== Hsd17b10 3-hydroxyacyl-CoA dehydrogenase type-2, Mesocricetus auratus [A0A1U7RF68] ==

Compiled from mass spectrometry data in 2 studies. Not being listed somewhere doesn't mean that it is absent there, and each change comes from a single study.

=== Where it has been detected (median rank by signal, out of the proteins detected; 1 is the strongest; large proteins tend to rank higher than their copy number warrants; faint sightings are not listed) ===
inferior colliculus — #430 of 5000 (1 study)
BHK-21 cells — #1500 of 7000 (1 study)

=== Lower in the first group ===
4 °C cold exposure vs 37 °C, in hamster BHK-21 fibroblast cells: 1.5× (n=4)